Caenorhabditis elegans rRNA biogenesis protein RRP5 (let-716) [Q18038]

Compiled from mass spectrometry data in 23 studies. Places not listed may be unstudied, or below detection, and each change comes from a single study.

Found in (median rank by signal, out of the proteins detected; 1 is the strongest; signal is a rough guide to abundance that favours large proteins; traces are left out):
* gonad: rank 140 of 2500 (1 study)
* young adult: rank 320 of 4900 (3 studies, 75 to 500)
* whole animal: rank 540 of 5000 (3 studies, 410 to 710)
* whole body (Caenorhabditis elegans with Salmonella enterica): rank 190 of 320 (1 study)
* whole organism: rank 1100 of 4100 (6 studies, 560 to 2000)
* larva: rank 1000 of 3300 (1 study)
* whole body: rank 1300 of 5100 (4 studies, 1200 to 1700)
* L4 larva: rank 1000 of 1700 (1 study)
* intestine: rank 1400 of 2200 (1 study)

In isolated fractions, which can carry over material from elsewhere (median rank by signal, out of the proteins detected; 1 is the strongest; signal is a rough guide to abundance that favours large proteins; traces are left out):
* whole animal, polysomes: rank 340 of 2900 (1 study)
* whole animal, insoluble fraction: rank 600 of 3900 (1 study)

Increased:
* whole daf-2(e1370) mutant Caenorhabditis elegans larvae; L3 larvae (exiting dauer) vs dauer larvae: 170x (n=3)
* insoluble fraction of lysate from non-synchronized hsp-17 deletion Caenorhabditis elegans heated at 37 °C; added Hsp16.2 vs no added chaperone: quantified only in plus Hsp16.2 (n=4)
* whole adult Caenorhabditis elegans worms fed E. coli HT115; ncl-1 RNAi vs control RNAi at adult day 6: 2x (n=5)
* whole adult Caenorhabditis elegans worms fed E. coli HT115; ncl-1 RNAi vs control RNAi at adult day 12: 2.7x (n=5)

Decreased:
* soluble fraction of lysate from non-synchronized hsp-17 deletion Caenorhabditis elegans heated at 37 °C; added Hsp17 vs no added chaperone: 2.6x (n=4)
* whole adult C. elegans worms; day 5 vs day 1 of adulthood, wild type: 3.4x (n=4)
* whole adult Caenorhabditis elegans worms fed E. coli HT115; tif-1A RNAi vs control RNAi at adult day 12: 1.9x (n=5)
* whole adult Caenorhabditis elegans worms fed E. coli HT115; adult day 12 vs adult day 2, both control RNAi: 2.4x (n=5)

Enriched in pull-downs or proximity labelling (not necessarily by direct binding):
* GFP-Trap pull-downs from Caenorhabditis elegans; GCN-1 pull-down vs N2 control: quantified only in GCN-1 IP (n=3)
* streptavidin pull-downs from whole-worm lysates of Caenorhabditis elegans; SUTU-7::TurboID pull-down vs rab-3 promoter TurboID control pull-down: quantified only in SUTU-7 TurboID (n=3)

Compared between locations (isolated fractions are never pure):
* Caenorhabditis elegans; gonad vs intestine, single-worm tissue: 47x higher (n=6)
* Caenorhabditis elegans; gonad vs intestine, tissue pooled from five worms: 4x higher (n=4)
* Caenorhabditis elegans; gonad vs intestine: 12x higher (n=3)